Pyrroline-5-carboxylate reductase (APZ42_016440), Daphnia magna

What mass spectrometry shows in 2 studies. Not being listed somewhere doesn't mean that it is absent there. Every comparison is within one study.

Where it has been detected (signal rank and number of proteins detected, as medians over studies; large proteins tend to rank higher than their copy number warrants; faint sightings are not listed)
• whole body | no. 690 of 4400 (1 study)
• gut | no. 860 of 5000 (1 study)
• whole organism | no. 760 of 2300 (1 study)